Phosphoproteome of human T24 bladder cancer cells under combined hypoxia and glucose deprivation versus normoxia with glucose [1-189 of 569]

T24 is a human urinary bladder carcinoma cell line that is widely used as a model of invasive disease. The cells were kept either at low oxygen without glucose, which imitates nutrient- and oxygen-starved regions of solid tumours, or at normal oxygen with glucose. Phosphopeptides were enriched from whole-cell digests and measured label-free, and each row is one phosphorylated residue.

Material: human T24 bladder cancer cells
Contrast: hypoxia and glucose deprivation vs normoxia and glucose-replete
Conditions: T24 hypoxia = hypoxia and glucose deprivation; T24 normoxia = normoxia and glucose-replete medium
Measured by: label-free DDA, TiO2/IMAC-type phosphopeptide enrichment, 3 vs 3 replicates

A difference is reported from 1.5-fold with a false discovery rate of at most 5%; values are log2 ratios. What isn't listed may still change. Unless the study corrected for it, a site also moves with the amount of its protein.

Of 7014 phosphorylation sites compared, 242 were higher and 327 lower in “T24 hypoxia” than in “T24 normoxia”.

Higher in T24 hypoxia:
STIM1 S257 [Q13586]  +5.4
EPN1 S420 [Q9Y6I3]  +5.1
NDRG1 T328 [Q92597]  +5.1
NHERF1 S269 [O14745]  +5.1
VIM S419 [P08670]  +5.0
NDRG1 T366 [Q92597]  +4.5
PDHA1 S232 [P08559]  +4.4
DFFA S28 [O00273]  +4.0
NDRG1 S330 [Q92597]  +3.9
NDRG1 S333 [Q92597]  +3.6
VCL S272 [P18206]  +3.6
BAD S118 [Q92934]  +3.5
AKAP12 S248 [Q02952]  +3.4
CNP S170 [P09543]  +3.4
PROSER2 T45 [Q86WR7]  +3.3
KRT8 S43 [P05787]  +3.2
MRE11 S649 [P49959]  +3.2
MAP4 S928 [P27816]  +3.1
SLC4A7/SLC4A10 S233 [Q9Y6M7]  +3.0
NCKIPSD S122 [Q9NZQ3]  +3.0
SLC16A3 S436 [O15427]  +2.9
ADISSP S165 [Q9GZN8]  +2.9
MAP4K4 S855 [O95819]  +2.9
ESYT2 S738 [A0FGR8]  +2.7
PRKAB1 S108 [Q9Y478]  +2.7
XRCC4 S327 [Q13426]  +2.6
DHCR7 S14 [Q9UBM7]  +2.6
CAVIN3 S62 [Q969G5]  +2.5
POM121C S444 [A8CG34]  +2.4
MAP4 S696 [P27816]  +2.4
TBC1D5 S544 [Q92609]  +2.4
UBA1 S810 [P22314]  +2.4
ACACA S80 [Q13085]  +2.3
TBC1D5 S522 [Q92609]  +2.3
STIM1 S519 [Q13586]  +2.2
CLASRP S335 [Q8N2M8]  +2.2
AHNAK S5851 [Q09666]  +2.2
PPP1R12A S910 [O14974]  +2.2
KRT18 S398 [P05783]  +2.2
TBC1D5 S541 [Q92609]  +2.1
PLEKHF2 S226 [Q9H8W4]  +2.1
VIPAS39 S108 [Q9H9C1]  +2.0
VAPA S214 [Q9P0L0]  +2.0
RANBP2 S2900 [P49792]  +2.0
HDAC7 S405 [Q8WUI4]  +2.0
FXR1 S587 [P51114]  +2.0
TBC1D22A S167 [Q8WUA7]  +2.0
STMN1/STMN2 S46 [P16949]  +2.0
RALGAPA1 S860 [Q6GYQ0]  +1.9
TMEM87A S475 [Q8NBN3]  +1.9
TP53BP1 S630 [Q12888]  +1.9
CHORDC1 T47 [Q9UHD1]  +1.9
YTHDF2 S2 [Q9Y5A9]  +1.9
MAP3K20 S593 [Q9NYL2]  +1.9
ERRFI1 S334 [Q9UJM3]  +1.9
ERRFI1 S330 [Q9UJM3]  +1.9
ERRFI1 T332 [Q9UJM3]  +1.9
BCL2L13 S303 [Q9BXK5]  +1.9
DGCR8 S373 [Q8WYQ5]  +1.8
AHNAK T5794 [Q09666]  +1.8
PTPN12 T569 [Q05209]  +1.8
SLK S779 [Q9H2G2]  +1.8
SQSTM1 T269 [Q13501]  +1.8
BCL10 S136 [O95999]  +1.8
SLC9A6 S621 [Q92581]  +1.8
AKAP12 S1226 [Q02952]  +1.8
TOMM22 S15 [Q9NS69]  +1.7
STEAP3 S20 [Q658P3]  +1.7
LMO7 S246 [Q8WWI1]  +1.7
OSTF1 S213 [Q92882]  +1.7
PDHA1/PDHA2 S300 [P08559]  +1.7
ERBIN S1158 [Q96RT1]  +1.7
PIK3C2A S1553 [O00443]  +1.7
CFL1 S156 [P23528]  +1.7
BTN2A2/BTN2A1 S522 [Q8WVV5]  +1.7
REPS1 S170 [Q96D71]  +1.7
CCDC88A S1717 [Q3V6T2]  +1.7
LARP1 S548 [Q6PKG0]  +1.7
ASPSCR1 S502 [Q9BZE9]  +1.7
SLC20A1 S288 [Q8WUM9]  +1.6
C2CD5 S305 [Q86YS7]  +1.6
RAB3GAP1 S537 [Q15042]  +1.6
TP53BP1 S1317 [Q12888]  +1.6
CEP170 S1059 [Q5SW79]  +1.6
SERBP1 S247 [Q8NC51]  +1.6
ARFGEF3 S2081 [Q5TH69]  +1.6
ERBIN S1179 [Q96RT1]  +1.6
CTPS1 S575 [P17812]  +1.6
SPTAN1 S1031 [Q13813]  +1.6
TUBA1C S439 [Q9BQE3]  +1.6
STX12 S142 [Q86Y82]  +1.6
STIM2 S626 [Q9P246]  +1.6
RLF S1628 [Q13129]  +1.6
MIGA2 S220 [Q7L4E1]  +1.6

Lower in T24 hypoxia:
RPS6 S240 [P62753]  -6.2
RPS6 S236 [P62753]  -5.5
LARP1 S766 [Q6PKG0]  -5.3
RB1 S807 [P06400]  -3.5
EIF4EBP1 S65 [Q13541]  -3.2
MAP4K4 S631 [O95819]  -3.2
CAD S1859 [P27708]  -3.0
EMSY S209 [Q7Z589]  -2.9
HDGFL2 S454 [Q7Z4V5]  -2.9
EIF4EBP1 T70 [Q13541]  -2.8
MARCKS S163 [P29966]  -2.7
DSTN S3 [P60981]  -2.7
LARP1 T788 [Q6PKG0]  -2.7
STMN1 S25 [P16949]  -2.6
EPHA2 S897 [P29317]  -2.6
SGTA S305 [O43765]  -2.6
TPD52L2 S166 [O43399]  -2.6
CTTNBP2NL S563 [Q9P2B4]  -2.5
PCIF1 S144 [Q9H4Z3]  -2.5
ITGB4 S1457 [P16144]  -2.5
AKAP11 S433 [Q9UKA4]  -2.4
FN1 S2475 [P02751]  -2.4
PCIF1 T150 [Q9H4Z3]  -2.4
RGPD8/RANBP2/RGPD3/… S1275 [O14715]  -2.3
SEPTIN9 S89 [Q9UHD8]  -2.3
SEPTIN9 S30 [Q9UHD8]  -2.3
SMAD3 T8 [P84022]  -2.2
AHNAK S93 [Q09666]  -2.2
CFL1 S3 [P23528]  -2.2
EIF4B S445 [P23588]  -2.2
PDCD4 S457 [Q53EL6]  -2.2
TNKS1BP1 S297 [Q9C0C2]  -2.1
MAPK3 T202 [P27361]  -2.1
TGOLN2 S224 [O43493]  -2.1
MRTFB S66 [Q9ULH7]  -2.1
CFL2 S3 [Q9Y281]  -2.1
EHBP1 S1058 [Q8NDI1]  -2.1
PACS1 S529 [Q6VY07]  -2.0
BIN1 S303 [O00499]  -2.0
CDC5L T438 [Q99459]  -2.0
STK17A S28 [Q9UEE5]  -2.0
DBNL T291 [Q9UJU6]  -2.0
SEMA4B S818 [Q9NPR2]  -2.0
CDC5L T442 [Q99459]  -2.0
ARFGAP2 S432 [Q8N6H7]  -2.0
ZFP36L2/ZFP36L1 S490 [P47974]  -1.9
NAV1 S808 [Q8NEY1]  -1.9
MARCKS S135 [P29966]  -1.9
PATL1 T194 [Q86TB9]  -1.9
IRF2BP1 S66 [Q8IU81]  -1.9
STAT3 S727 [P40763]  -1.9
EIF4B S409 [P23588]  -1.9
KIF15 T1144 [Q9NS87]  -1.9
ARHGEF40 S419 [Q8TER5]  -1.8
TMEM201 S441 [Q5SNT2]  -1.8
MICALL1 S295 [Q8N3F8]  -1.8
ARHGAP29 S913 [Q52LW3]  -1.8
TNKS1BP1 T131 [Q9C0C2]  -1.8
PPP1R12A S507 [O14974]  -1.8
VWA7 S461 [Q9Y334]  -1.8
MARCKS S101 [P29966]  -1.8
ITPRID2 S92 [P28290]  -1.8
PCBP2 S272 [Q15366]  -1.8
FTSJ1 S271 [Q9UET6]  -1.8
LARP1 T376 [Q6PKG0]  -1.8
PRKDC S2612 [P78527]  -1.8
RPTOR S859 [Q8N122]  -1.8
PCDH1 S984 [Q08174]  -1.8
MARCKS S118 [P29966]  -1.7
MAP2K2 S295 [P36507]  -1.7
GOLM2 S366 [Q6P4E1]  -1.7
SUN2 S12 [Q9UH99]  -1.7
HMGCS1 S495 [Q01581]  -1.7
TNKS1BP1 S1029 [Q9C0C2]  -1.7
HNRNPA2B1 S259 [P22626]  -1.7
EML3 S176 [Q32P44]  -1.7
PBXIP1 S43 [Q96AQ6]  -1.7
OXR1 S202 [Q8N573]  -1.7
PALLD S893 [Q8WX93]  -1.7
TP53BP1 S674 [Q12888]  -1.7
PPP1R18 S432 [Q6NYC8]  -1.7
TOP2A S1213 [P11388]  -1.7
PRAG1 S745 [Q86YV5]  -1.6
ZC3HAV1 S378 [Q7Z2W4]  -1.6
USP32 S1361 [Q8NFA0]  -1.6
FASN T2204 [P49327]  -1.6
AHNAK S135 [Q09666]  -1.6
USP32 S1371 [Q8NFA0]  -1.6
MARCKSL1 S104 [P49006]  -1.6
RAI14 S419 [Q9P0K7]  -1.6
SLCO4A1 S40 [Q96BD0]  -1.6
PDS5B S1257 [Q9NTI5]  -1.6
MAPRE1 S155 [Q15691]  -1.6
EIF2AK1 S258 [Q9BQI3]  -1.6
KANK2 S19 [Q63ZY3]  -1.6

Growth and proliferation signalling falls: ribosomal protein S6, LARP1 and 4E-BP1 at S65 and T70 lose phosphorylation, as does the CDK site S807 on RB1, which fits a quiescent state. Pyruvate dehydrogenase E1 alpha at S232 rises; this is an inhibitory site set by PDK kinases, a well-known hypoxic response that restrains mitochondrial pyruvate oxidation. Site-level changes on hypoxia-induced proteins such as NDRG1 may partly reflect higher protein levels.